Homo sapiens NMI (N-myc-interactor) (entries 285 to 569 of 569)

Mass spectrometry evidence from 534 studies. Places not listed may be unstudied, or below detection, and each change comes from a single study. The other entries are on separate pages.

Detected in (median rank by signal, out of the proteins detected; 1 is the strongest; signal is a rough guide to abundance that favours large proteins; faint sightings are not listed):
• peripheral blood leukocytes  rank 2600 of 4100 (1 study)
• Hep3B2.1-7 cells  rank 3300 of 6600 (1 study)
• ovarian carcinoma  rank 2700 of 4400 (1 study)
• UT-7 cells  rank 3100 of 5900 (1 study)
• 1BR3-hTERT cells  rank 3500 of 7400 (1 study)
• hepatic stellate cells  rank 3300 of 6400 (1 study)
• cervical squamous cell carcinoma cells  rank 3300 of 6300 (1 study)
• hepatocytes  rank 2900 of 5100 (1 study)
• colon  rank 2800 of 4600 (4 studies, 900 to 3100)
• A549 cells (Homo sapiens with Influenza B virus)  rank 3000 of 5300 (1 study)
• carotid atherosclerotic plaque  rank 2800 of 4400 (1 study)
• MFM223 and MDA-MB-231 cells  rank 3500 of 6900 (1 study)
• cultured cancer cells  rank 3800 of 8300 (1 study)
• MRC-5 cells (Homo sapiens with Simian adenovirus Y25 with Severe acute respiratory syndrome coronavirus 2)  rank 3200 of 5900 (1 study)
• RCC4 cells  rank 3400 of 6300 (1 study)
• pancreatic cancer cells  rank 3500 of 7000 (2 studies, 2800 to 4300)
• kidney  rank 2800 of 4500 (3 studies, 1700 to 3600)
• aortic valve  rank 2600 of 3800 (1 study)
• NCI-H929 cells  rank 3900 of 8500 (1 study)
• A549 cells (Homo sapiens with Simian adenovirus Y25 with Severe acute respiratory syndrome coronavirus 2)  rank 3400 of 6400 (1 study)
• low-grade serous ovarian carcinoma cell lines  rank 3200 of 5500 (1 study)
• HL-60 cells  rank 3200 of 5500 (2 studies, 2800 to 3500)
• primary hepatocytes  rank 3200 of 5400 (2 studies, 3000 to 3400)
• keratinocytes  rank 2800 of 4300 (1 study)
• A1847 cells  rank 2900 of 4400 (1 study)
• HUVEC-CS cells  rank 3300 of 5900 (1 study)
• aortic endothelial cells  rank 3400 of 6100 (2 studies, 2400 to 4400)
• SK-MEL-2 cells  rank 3500 of 6600 (1 study)
• KMS-34 cells  rank 3000 of 4700 (1 study)
• bronchoalveolar lavage fluid  rank 3000 of 4600 (1 study)
• NCI-H292 cells  rank 3400 of 6000 (1 study)
• pancreas  rank 3500 of 6300 (2 studies, 3200 to 3700)
• ML-2 cells  rank 3300 of 5800 (1 study)
• MD55A3 cells  rank 3900 of 7700 (1 study)
• urothelial cells  rank 3800 of 7500 (1 study)
• U-937 cells  rank 3500 of 6400 (3 studies, 3200 to 4600)
• proximal tubular epithelial cells  rank 3500 of 6400 (1 study)
• HFF-1 cells  rank 3700 of 7200 (2 studies, 3500 to 4000)
• HFFF-TERT fibroblasts (Homo sapiens with Human betaherpesvirus 5)  rank 3700 of 7000 (2 studies, 3300 to 4100)
• aortic smooth muscle cells  rank 3200 of 5300 (1 study)
• K029A cells  rank 3600 of 6300 (1 study)
• breast  rank 3600 of 6600 (2 studies, 3300 to 4000)
• liver spheroids  rank 3500 of 5900 (1 study)
• HT-1080 cells  rank 4100 of 8200 (3 studies, 2500 to 4100)
• BLM cells  rank 4000 of 7700 (1 study)
• kidney endothelial cells  rank 4200 of 8500 (1 study)
• PNT1A cells  rank 3300 of 5300 (1 study)
• HFFF-TERT fibroblasts (Homo sapiens with human cytomegalovirus)  rank 3400 of 5800 (1 study)
• SIG-M5 cells  rank 3500 of 5800 (1 study)
• LPS141 cells  rank 4200 of 8200 (1 study)
• N/TERT keratinocytes  rank 3100 of 4700 (1 study)
• DKFZ-BT66 cells  rank 3500 of 5700 (1 study)
• Huh7 cells  rank 4200 of 8200 (3 studies, 2000 to 5400)
• cardiac endothelial cells  rank 4200 of 8400 (1 study)
• intestinal organoid monolayers (Homo sapiens with microbial community)  rank 3700 of 6300 (1 study)
• liver  rank 3200 of 4900 (9 studies, middle half 2800 to 3300)
• mammary xenograft tumor (Homo sapiens with Mus musculus)  rank 4200 of 8100 (1 study)
• HFFF2 cells  rank 3800 of 6700 (1 study)
• urothelial cells (Homo sapiens with BK polyomavirus)  rank 4000 of 7500 (1 study)
• PC-3 cells  rank 4000 of 7500 (4 studies, 3500 to 5000)
• U1 cells (Homo sapiens with Human immunodeficiency virus 1)  rank 3700 of 6400 (1 study)
• SEM cells  rank 4200 of 8100 (1 study)
• lung endothelial cells  rank 4300 of 8500 (1 study)
• HFFF2 cells (Homo sapiens with Human betaherpesvirus 5)  rank 3900 of 6800 (1 study)
• TT cells  rank 4300 of 8100 (1 study)
• synovial fibroblasts  rank 3700 of 6000 (1 study)
• SK-MEL-147 cells  rank 4300 of 8000 (1 study)
• skin organoid epidermis  rank 4000 of 7100 (1 study)
• astrocytes (Homo sapiens with Severe acute respiratory syndrome coronavirus 2)  rank 3600 of 5600 (1 study)
• ES-2 cells  rank 3400 of 4800 (1 study)
• GSC456 glioblastoma stem cells  rank 4100 of 7000 (1 study)
• cancer cell lines  rank 4000 of 6900 (2 studies, 3200 to 4900)
• bladder cancer cell lines  rank 3400 of 4900 (1 study)
• UM-UC-3 cells  rank 3500 of 5200 (1 study)
• exocrine pancreas parenchyma  rank 3700 of 5900 (1 study)
• luminal progenitor cells  rank 3700 of 5800 (1 study)
• astrocytes  rank 3700 of 5600 (1 study)
• astrocytes (Homo sapiens with Human immunodeficiency virus 1 with Severe acute respiratory syndrome coronavirus 2)  rank 3700 of 5600 (1 study)
• U251 cells  rank 4000 of 6600 (2 studies, 3700 to 4300)
• liver endothelial cells  rank 4600 of 8400 (1 study)
• WM239A cells  rank 4200 of 7200 (1 study)
• DU145 cells  rank 3900 of 6200 (2 studies, 3600 to 4200)
• glioma stem cells  rank 4600 of 8500 (2 studies, 4300 to 4900)
• jejunal enteroids  rank 4100 of 6700 (1 study)
• granulosa cells  rank 3800 of 5700 (1 study)
• prostate cancer organoids  rank 4200 of 7100 (1 study)
• fibroblasts (Homo sapiens with human cytomegalovirus)  rank 4100 of 6600 (1 study)
• LP-1 cells  rank 4500 of 8100 (1 study)
• HEK293 cells  rank 5000 of 9800 (2 studies, 4400 to 5600)
• bone marrow mesenchymal stromal cells  rank 3900 of 5800 (1 study)
• patient-derived tumoroids  rank 4100 of 6600 (1 study)
• MCF10A cells  rank 4300 of 7200 (3 studies, 3900 to 4700)
• ARPE-19 cells  rank 4700 of 8300 (1 study)
• SNU-C5 cells (Homo sapiens with Escherichia coli)  rank 4900 of 9100 (1 study)
• SNU-C5 cells  rank 4600 of 8000 (1 study)
• H1299 cells  rank 4500 of 7500 (2 studies, 3900 to 5100)
• A549-ACE2 cells (Homo sapiens with Severe acute respiratory syndrome-related coronavirus)  rank 3900 of 5700 (1 study)
• HCT116 cells  rank 4600 of 7800 (7 studies, 2000 to 5800)
• DAOY cells  rank 4400 of 7000 (1 study)
• A375R cells  rank 3900 of 5600 (1 study)
• LX-2 cells  rank 4500 of 7300 (2 studies, 4000 to 5000)
• OVCAR-8 cells  rank 4300 of 6600 (1 study)
• articular chondrocytes  rank 4500 of 7200 (1 study)
• COR-L24 cells  rank 4900 of 8500 (1 study)
• enteroids  rank 4300 of 6300 (1 study)
• midbrain organoids  rank 4300 of 6300 (1 study)
• KYSE-270 cells  rank 5000 of 8300 (1 study)
• brain endothelial cells  rank 5000 of 8500 (1 study)
• SK-N-BE(2) cells  rank 4900 of 7600 (1 study)
• HepG2 cells  rank 5300 of 8600 (2 studies, 5000 to 5600)
• fibroblasts (Homo sapiens with Human betaherpesvirus 5)  rank 4700 of 6900 (1 study)
• OV231 cells  rank 4800 of 7200 (1 study)
• DLD-1 cells  rank 5600 of 8900 (3 studies, 2000 to 6000)
• IMR-90 cells  rank 5100 of 7500 (1 study)
• induced pluripotent stem cells  rank 5000 of 7200 (1 study)
• blood outgrowth endothelial cells  rank 5500 of 8300 (1 study)
• embryoid bodies  rank 5700 of 8900 (1 study)
• embryonic stem cells  rank 5400 of 8100 (2 studies, 4800 to 6100)
• MEL202 R625G-DEG cells  rank 5500 of 7900 (1 study)
• OPM-2 cells  rank 5600 of 8100 (1 study)
• HEK293T cells  rank 6000 of 9100 (2 studies, 5800 to 6200)
• SH-SY5Y cells  rank 5900 of 8400 (1 study)

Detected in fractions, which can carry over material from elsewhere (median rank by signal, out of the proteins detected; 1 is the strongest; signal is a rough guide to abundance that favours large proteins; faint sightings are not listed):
• pancreatic cancer cell lines, cell surface  rank 510 of 3600 (1 study)
• neutrophils, cytosol  rank 330 of 1500 (1 study)
• pancreatic cancer cell lines, nucleus  rank 590 of 2800 (1 study)
• LS1034 cells, culture medium  rank 940 of 5700 (1 study)
• colorectal cancer cell lines, culture medium  rank 1200 of 4100 (1 study)
• fibroblasts, organelles (Homo sapiens with Murine respirovirus)  rank 1600 of 6700 (1 study)

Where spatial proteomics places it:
• cytosol  SGBS adipocytes, SGBS preadipocytes, CFBE41o- cells, A549 cells

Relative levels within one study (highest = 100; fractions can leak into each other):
• kidney cancer cell lines 100, upper aerodigestive tract cancer cell lines 81, pancreas cancer cell lines 76, autonomic ganglia cancer cell lines 76, down to prostate cancer cell lines 10
• HBMEC/ciB cells crude membranes 100, HBMEC/ciB cells plasma membrane 63, hCMEC/D3 cells crude membranes 22, hCMEC/D3 cells plasma membrane 20
• HCC1937 cells 100, HCC70 cells 82, BT-549 cells 74, HCC1569 cells 56, down to SK-BR-3 cells 29
• MDA-MB-157 cells 100, SUM149PT cells 96, HCC38 cells 93, BT-20 cells 90, down to CAL-51 cells 40
• HCC1937 cells 100, BT-549 cells 73, MDA-MB-468 cells 64, MDA-MB-231 cells 64, down to SUM185PE cells 31
• foreskin fibroblasts 100, induced pluripotent stem cells 14, embryoid bodies 8
• HT-29 cells 100, RKO cells 67, induced pluripotent stem cells 25
• foreskin fibroblasts 100, embryoid bodies 60, embryonic stem cells 45
• MM1 cells 100, SD-1 cells 84, THP-1 cells 82, OCI-AML3 cells 72, down to Kasumi-1 cells 13
• RPMI-7951 cells 100, A375 cells 91, SK-MEL-3 cells 67, SK-MEL-1 cells 66, down to G-361 cells 35
• TALL-104 cells 100, COG-LL-356h cells 95, CCRF-SB cells 94, COG-LL-394h cells 79, down to A3 cells 28
• SU.86.86 cells 100, TT cells 56, KYSE-270 cells 32, COR-L24 cells 31
• HUVEC 100, iPSC-derived endothelial cells 12, induced pluripotent stem cells 5
• SK-N-AS cells 100, CAL-33 cells 93, Jurkat cells 58, HEK293T cells 32
• HLF cells 100, SNU-387 cells 96, HLE cells 84, HuH-1 cells 61, down to HepG2 cells 5
• A431 cells 100, SK-MEL-2 cells 28, Jurkat cells 28, NCI-H2030 cells 27, down to SK-MEL-147 cells 11
• HPAC cells 100, Panc 10.05 cells 100, AsPC-1 cells 88, SW1990 cells 60, down to MIA PaCa-2 cells 20
• HLF cells 100, SNU-387 cells 96, HLE cells 85, HuH-1 cells 62, down to HepG2 cells 5
• NCI-H1975 cells culture medium 100, NCI-H1437 cells culture medium 24, NCI-H23 cells culture medium 17
• GIN28 cells membranes 100, GIN8 cells membranes 56
• JHOC-5 cells 100, CaOV3 cells 95, A2780 cells 71, SK-OV-3 cells 61, down to KURAMOCHI cells 38
• fractions of MDA-MB-231 cells: large extracellular vesicles 100, blebbisomes 58, motile vesicles 52, small extracellular vesicles 47

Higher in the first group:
• human A431 epidermoid carcinoma cells; gefitinib (48 h) vs untreated, both with control siRNA: 1.3-fold (n=3)
• human A549 cells expressing doxycycline-induced V5-tagged proteins; IFNα (500 U/ml, 16 h) vs no IFNα, in V5-EGFP expressing cells: 12-fold (n=3)
• human A549 lung epithelial cells carrying an ISG15-promoter Renilla reporter (AIR cells); wild-type IFN-beta 1x vs mock: 1.7-fold (n=3)
• human A549 lung epithelial cells carrying an ISG15-promoter Renilla reporter (AIR cells); wild-type IFN-beta 10x vs mock: 3-fold (n=3)
• human A549 lung epithelial cells carrying an ISG15-promoter Renilla reporter (AIR cells); IFN-beta deltaS13 1x vs mock: 2.5-fold (n=3)
• human A549 lung epithelial cells carrying an ISG15-promoter Renilla reporter (AIR cells); IFN-beta deltaS13 10x vs mock: 4.1-fold (n=3)
• cultured human aortic endothelial cells; interferon gamma vs untreated: 5.1-fold (n=2)
• primary B cells isolated from human peripheral blood and cultured; EBV infection (4 days) vs uninfected: 1.8-fold (n=3)
• primary B cells isolated from human peripheral blood and cultured; EBV infection (7 days) vs uninfected: 1.5-fold (n=3)
• primary B cells isolated from human peripheral blood and cultured; EBV infection (14 days) vs uninfected: 1.5-fold (n=3)
• primary B cells isolated from human peripheral blood and cultured; EBV infection (28 days) vs uninfected: 1.7-fold (n=3)
• human blood outgrowth endothelial cells grown in culture; interferon gamma vs untreated: 4.7-fold (n=3)
• large extracellular vesicles isolated from blood plasma of healthy adults; 7 days storage vs immediate processing, citrate tube: quantified only in Citrate 7 d (n=3)
• cultured human brain endothelial cells; interferon gamma vs untreated: 6.8-fold (n=3)
• human Caco-2 cells; TNFa-mix vs untreated: 2.7-fold (n=6)
• human Calu-3 cells; SARS-CoV-2 infection (24 h) vs mock: 1.8-fold (n=3)
• human Calu-3 lung adenocarcinoma cells; ancestral SARS-CoV-2 (3 days) vs UV-inactivated ancestral virus: 1.9-fold (n=3)
• human Calu-3 lung adenocarcinoma cells; ancestral SARS-CoV-2 (3 days) vs not infected: 1.9-fold (n=3)
• human Calu-3 lung adenocarcinoma cells; alpha variant SARS-CoV-2 (3 days) vs not infected: 1.8-fold (n=3)
• human Calu-3 lung adenocarcinoma cells; ancestral SARS-CoV-2 (7 days) vs UV-inactivated ancestral virus: 1.7-fold (n=3); this study has 2 more such comparisons
• primary human CD4 T cells; 100 U interferon-beta vs vehicle at time point 7: 1.5-fold (n=4)
• primary human CD4 T cells; 1000 U interferon-beta vs vehicle at time point 7: 1.5-fold (n=4)
• primary chronic lymphocytic leukemia B cells from peripheral blood of patients, cultured ex vivo; 96 h after BCR stimulation vs before stimulation: 1.7-fold (n=6)
• colorectal cancer patient-derived organoid cells expanded in culture; interferon gamma (600 ng/ml, 48 h) vs DMSO vehicle control: 6-fold (n=3)
• pan-cytokeratin-positive keratinocytes laser-microdissected from FFPE skin biopsies of people; toxic epidermal necrolysis vs healthy skin: 2.1-fold (n=5)
• microdissected parenchymal regions of pancreas from pancreatic ductal adenocarcinoma patients; neoplastic parenchyma vs histologically healthy acinar parenchyma: 1.9-fold (n=9)
• subcellular fractions of human fibroblast cells; Sendai virus infection vs uninfected: 1.6-fold (n=3)
• human GSC456 glioblastoma stem cells; YRDC knockdown vs control knockdown, both in high threonine medium: 1.6-fold (n=4)
• human HaCaT keratinocyte cell pellets; IL-1β vs vehicle control: 1.8-fold (n=5)
• human HAP1 cells; IFNα2a vs untreated, in USP18 knockout: quantified only in KO + IFN (n=3)
• human HCT116 cells with auxin-inducible degron-tagged UPF1; auxin-induced UPF1 depletion (24 h) vs DMSO: 1.6-fold (n=4)
• human HEK293 cells; ATP5F1B knockout vs wild type: quantified only in ATP5F1B KO (n=3)
• human HFF-1 foreskin fibroblasts; HCMV infection (48 h) vs mock, in wild-type cells: 3.5-fold (n=4)
• human HFF-1 foreskin fibroblasts; HCMV infection (72 h) vs mock, in wild-type cells: 1.7-fold (n=4)
• human HFF-1 foreskin fibroblasts; HCMV infection (48 h) vs mock, in ZAP knockout cells: 3.3-fold (n=4)
• human HFF-1 foreskin fibroblasts; HCMV infection (72 h) vs mock, in ZAP knockout cells: 2.1-fold (n=4)
• secreted proteins in serum-free conditioned medium of human HS-5 bone marrow stromal cells; LYN knockout vs wild type: quantified only in LYN KO (n=3)
• human HT-1080 fibrosarcoma cells; miR-940 overexpression vs control pre-miR transfection: 2-fold (n=4)
• human Huh7 cells; 10 µM DUBTAC A1 (48 h) vs DMSO: 2.2-fold (n=3)
• cultured human umbilical vein endothelial cells; interferon gamma vs untreated: 5.2-fold (n=3)
• human imBMEP-A immortalized bone marrow erythroid progenitor cells; day 7 vs day 0 of differentiation: 62-fold (n=8)
• proliferative early-passage human IMR90 lung fibroblasts; serum starvation (0.01% FBS, 1 day) vs complete medium: 2.8-fold (n=3)
• human induced pluripotent stem cells differentiated into keratinocytes in culture; day 17 of differentiation vs day 0: quantified only in Day 17 (n=5)
• human induced pluripotent stem cells differentiated into keratinocytes in culture; passage 0 vs day 17 of differentiation: 2.5-fold (n=5)
• macrophages differentiated from human induced pluripotent stem cells; IFNγ plus LPS (48 h) vs untreated: 1.9-fold (n=3)
• macrophages differentiated from human induced pluripotent stem cells; IFNγ plus LPS vs IL-4 (48 h): 2.2-fold (n=3)
• human jejunal enteroids derived from adult stem cells; basal-out suspension culture vs Matrigel culture, both in differentiation medium for 6 days: 2.8-fold (n=4)
• human jejunal enteroids derived from adult stem cells; apical-out suspension culture vs Matrigel culture, both in differentiation medium for 6 days: 3.2-fold (n=4)
• human JeKo-1 mantle cell lymphoma cells with CRISPR activation; CTL019 CAR-T cells (3 days) vs no CAR-T cells, non-targeting control: 2-fold (n=3)
• human K029A melanoma cells; chronic BRAF-inhibitor resistant vs parental, both DMSO-treated: 2.3-fold (n=3)
• immortalized human KM155C25 skeletal muscle satellite cells; differentiation day 2 (48 h) vs proliferating myoblasts (day -1): 1.4-fold (n=3)
• immortalized human KM155C25 skeletal muscle satellite cells; differentiation day 3 (72 h) vs proliferating myoblasts (day -1): 1.5-fold (n=3)
• immortalized human KM155C25 skeletal muscle satellite cells; differentiation day 4 (96 h) vs proliferating myoblasts (day -1): 1.9-fold (n=3)
• formalin-fixed paraffin-embedded liver tissue from patients with hepatocellular carcinoma; lymphocyte-rich hepatocellular carcinoma vs adjacent normal tissue: 3.1-fold (n=13)
• cultured human liver endothelial cells; interferon gamma vs untreated: 4.8-fold (n=3)
• human MCF7 breast cancer cells; CDS2 knockout vs control sgRNA: 2.1-fold (n=4)
• human MD55A3 melanoma cells; IFNγ (250 U/ml, 48 h) vs untreated: 7-fold (n=2)
• human MDA-MB-231 triple-negative breast cancer cells; radioresistant vs parental (radiosensitive): 1.7-fold (n=3)
• human melanoma cells (total cell lysate); cytokine treatment vs untreated: 4.1-fold (n=3)
• extracellular vesicles secreted by human MOLM-14 acute myeloid leukemia cells; 10 nM crenolanib plus 50 nM HPI-1 vs DMSO control: 1.3-fold (n=3)
• in vitro polarized macrophages derived from blood monocytes of healthy donors; M1 polarization (LPS + IFN-gamma) vs M2 polarization (IL-4 + IL-13): 1.9-fold (n=3)
• human NCI-H1944 lung adenocarcinoma cells; IFN-γ (48 h) vs no IFN-γ, both with negative control siRNA: 1.5-fold (n=3)
• human NCI-H1944 lung adenocarcinoma cells; IFN-γ (24 h) vs no IFN-γ, both with PTP4A1 siRNA: 1.4-fold (n=3)
• human NCI-H1944 lung adenocarcinoma cells; IFN-γ (48 h) vs no IFN-γ, both with PTP4A1 siRNA: 1.6-fold (n=3)
• human PANC-1 pancreatic cancer cells; RMC-7977 (168 h) vs DMSO: 1.5-fold (n=3)
• human PaTu-8902 pancreatic cancer cells; 500 nM brequinar (7 days) vs DMSO: 2.4-fold (n=3)
• human PaTu-8902 pancreatic cancer cells; 5 uM brequinar (7 days) vs DMSO: 1.8-fold (n=3)
• human ReNcell neural stem cells differentiated into neurons; day 8 vs day 0 of neuronal induction, 2D culture: 1.4-fold (n=2)
• human ReNcell neural stem cells differentiated into neurons; day 18 vs day 0 of neuronal induction, 2D culture: 1.5-fold (n=2)
• primary human retinal endothelial cells; miR-143 mimic vs scrambled control miRNA: 2.5-fold (n=4)
• human RPE1 cells arrested in G1 with palbociclib; palbociclib alone (enlarged) vs palbociclib plus Torin1 for 6 days: 1.5-fold (n=3)
• human RPE1 cells arrested in G1 with palbociclib; enlarged cells vs contact-inhibited cells, both in palbociclib for 6 days: 1.3-fold (n=3)
• human SEM B-cell acute lymphoblastic leukemia cells carrying an auxin-inducible degron on CTCF; CTCF degradation by IAA (24 h) vs untreated: 1.3-fold (n=3)
• human SEM B-cell acute lymphoblastic leukemia cells carrying an auxin-inducible degron on CTCF; CTCF degradation by IAA (48 h) vs untreated: 1.5-fold (n=3)
• in vitro differentiated human SGBS adipocytes; 10 µM TBBPA vs DMSO (8 days): 1.8-fold (n=4)
• in vitro differentiated human SGBS adipocytes; 10 µM TCBPA vs DMSO (8 days): 1.6-fold (n=4)
• human SH-SY5Y neuroblastoma cells; differentiation for 10 days vs undifferentiated, wild type: 3-fold (n=3)
• human SNU-C5 colorectal cancer cells; IFNγ priming vs no priming, both infected with EPEC-0 for 2 h: 6-fold (n=2)
• human SNU-C5 colorectal cancer cells; IFNγ priming vs no priming, both infected with EPEC-1 for 2 h: 5.8-fold (n=2)
• sonicate fluid from arthroplasty components removed at revision surgery from people; periprosthetic joint infection vs non-infectious arthroplasty failure: 4.6-fold (n=24)
• human THP-1 monocytic cells; interferon alpha (10 ng/mL, 16 h) vs untreated: 1.9-fold (n=3)
• PMA-differentiated human THP-1 cells expressing dCas9-KRAB (CRISPRi); LPS (100 ng/ml, 8 h) vs unstimulated: 1.8-fold (n=6)
• human THP-1 monocytic cells; 40 nM bis-HTE-dd-cGAMP for 18 h vs untreated: 2.3-fold (n=4)
• PMA-differentiated human THP-1 macrophages; heat-inactivated MVA (12 h) vs mock-infected (12 h): 1.4-fold (n=2)
• PMA-differentiated human THP-1 macrophages; LPS + IFNγ (48 h) vs PBS control: 2.8-fold (n=4)
• PMA-differentiated human THP-1 macrophages; M1-like polarization (IFN-gamma + LPS) vs M0 macrophages: 1.8-fold (n=3)
• trophoblast organoids derived from human trophoblast stem cells; BAP1 overexpression vs control: quantified only in Organoid BAP1-OE (n=3)
• human U1 promonocytic cells latently infected with HIV-1; DON vs untreated: 1.5-fold (n=3)
• human U1 promonocytic cells latently infected with HIV-1; DON plus prostratin vs untreated: 1.5-fold (n=3)
• human U937 promonocytic cells; prostratin vs untreated: 1.4-fold (n=3)
• human U937 promonocytic cells; DON vs untreated: 1.6-fold (n=3)
• human U937 promonocytic cells; DON plus prostratin vs untreated: 1.7-fold (n=3)

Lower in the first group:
• human 22Rv1 prostate cancer cells vs human RWPE-1 benign prostate epithelial cells; 22Rv1 prostate cancer cells vs benign RWPE-1 cells, both in MEM: quantified only in RWPE-1 MEM (n=3)
• human bone marrow-derived mesenchymal stromal cells expanded in culture; adipogenic differentiation (14 days) vs undifferentiated: quantified only in MSC (n=5)
• adipocytes differentiated in culture from stromal vascular fraction cells of human subcutaneous adipose tissue; rosiglitazone vs solvent control: 2.1-fold (n=7)
• embryoid bodies differentiated from human hi12 iPSCs vs human hi12 induced pluripotent stem cells; embryoid bodies vs iPSCs: 1.8-fold (n=3)
• human HCCLM3 hepatocellular carcinoma cells; TGFB1 (10 ng/mL, 48 h) vs untreated: 1.7-fold (n=3)
• human Hep3B hepatoma cells with endogenous PNPLA3 (HiBiT-tagged); PNPLA3-I148M vs wild-type PNPLA3: 1.4-fold (n=8)
• human Hep3B hepatoma cells with endogenous PNPLA3 (HiBiT-tagged); PNPLA3-I148M vs wild-type PNPLA3, both treated with oleic acid for 16 h: 1.5-fold (n=8)
• human HT-1080 cells; NCGC-6782 (1 µM, 24 h) vs DMSO: 1.7-fold (n=4)
• H9 human embryonic stem cells differentiating into induced neurons by NGN2 induction; day 2 vs day 0 of neuronal differentiation: 1.5-fold (n=2)
• H9 human embryonic stem cells differentiating into induced neurons by NGN2 induction; day 4 vs day 0 of neuronal differentiation: 2.1-fold (n=2)
• H9 human embryonic stem cells differentiating into induced neurons by NGN2 induction; day 6 vs day 0 of neuronal differentiation: 3.8-fold (n=2)
• H9 human embryonic stem cells differentiating into induced neurons by NGN2 induction; day 8 vs day 0 of neuronal differentiation: 3.3-fold (n=2); this study has 2 more such comparisons
• human induced pluripotent stem cells 201B7 vs human dermal fibroblasts HDF1388 in culture; iPSC 201B7 vs parental dermal fibroblasts: 25-fold (n=3)
• human K562 chronic myeloid leukemia cells and their imatinib-resistant derivative ImR; imatinib-resistant ImR vs parental K562, both drug-free: 3-fold (n=4)
• human MCF7 breast cancer cells; long-term estrogen-deprived (LTED) vs parental, both serum-starved and unstimulated: quantified only in parental 0 min (n=3)
• human MCF7 breast cancer cells; long-term estrogen-deprived (LTED) cells in their own estrogen-free medium vs parental cells in normal medium: quantified only in parental (n=3)
• human MCF7 breast cancer cells; long-term estrogen deprivation vs parental regular medium: 2.9-fold (n=3)
• primary human myotubes differentiated in culture from skeletal muscle myoblasts in serum-free medium; IGF1 supplementation vs none, day 5 of differentiation: 1.9-fold (n=4)
• primary human myotubes differentiated in culture from skeletal muscle myoblasts in serum-free medium; day 10 vs day 1 of differentiation, with IGF1: 2.1-fold (n=4)
• human PANC-1 pancreatic carcinoma cells; vvDD-IL2 vaccinia virus infection vs mock: 1.3-fold (n=4)
• human RWPE-1 benign prostate epithelial cells; KSFM vs MEM culture medium in RWPE-1 cells: 1.5-fold (n=3)
• in vitro differentiated human SGBS adipocytes; rosiglitazone vs DMSO (8 days): 1.9-fold (n=3)
• in vitro differentiated human SGBS adipocytes; 10 µM TBBPS vs DMSO (8 days): 2.3-fold (n=4)
• in vitro differentiated human SGBS adipocytes; 10 µM TCBPS vs DMSO (8 days): 1.8-fold (n=4)
• human T-5H-FC#1 myxoid liposarcoma model cells transduced with lentiviral shRNA, grown as adherent monolayer cultures; GPX1 shRNA knockdown vs non-targeting control shRNA: 3-fold (n=3)
• undifferentiated human THP-1 monocytic cells; 20 nm ammonium gold nanoparticles (15 µg/mL, 24 h) vs untreated: 1.9-fold (n=3)

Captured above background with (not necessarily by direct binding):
• human cerebrospinal fluid peptides in the flow-through of mixed-mode anion exchange glycopeptide enrichment; nanoparticle set A enrichment vs no nanoparticles: quantified only in Nanoparticle A (n=2)
• human cerebrospinal fluid peptides in the flow-through of mixed-mode anion exchange glycopeptide enrichment; nanoparticle set B enrichment vs no nanoparticles: quantified only in Nanoparticle B (n=2)

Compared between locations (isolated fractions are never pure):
• Homo sapiens A549 cells; late vs early endosomes, infected without amphotericin B: 1.6-fold higher (n=3)
• Homo sapiens; fibroblasts vs iPSCs: 6.7-fold higher (n=3)
• Homo sapiens; foreskin fibroblasts vs HS980 embryonic stem cells: 2.2-fold higher (n=3)
• Homo sapiens HBMEC/ciB cells; plasma membrane vs crude membrane in HBMEC/ciB cells: 1.6-fold lower (n=3)
• Homo sapiens; HepG2 cells vs PH5CH hepatocytes: 5.9-fold lower (n=3)
• Homo sapiens; HLE cells vs PH5CH hepatocytes: 2.7-fold higher (n=3)
• Homo sapiens; HT-29 cells vs iPSCs: 4-fold higher (n=3)
• Homo sapiens; HUVECs vs iPSCs: 16-fold higher (n=3)
• Homo sapiens; KURAMOCHI vs CAOV3 cells: 2.5-fold lower (n=6)
• Homo sapiens; RKO cells vs iPSCs: 2.7-fold higher (n=3)
• Homo sapiens trophectoderm stem cells; extracellular vesicles vs whole cell lysate: 1.7-fold lower (n=6)

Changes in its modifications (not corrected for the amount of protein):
• S16 phosphorylation (Q13287): human OVCAR5 ovarian cancer cells; cisplatin for 24 h vs untreated, V5 control cells: 1.8-fold lower (n=4)
• S16 phosphorylation (Q13287): human OVCAR5 ovarian cancer cells; cisplatin for 24 h vs untreated, V5-CT45 cells: 2.7-fold lower (n=4)
• S16 phosphorylation (Q13287): human PANC-1 pancreatic carcinoma cells; vvDD-IL2 vaccinia virus infection vs mock: 1.3-fold higher (n=4)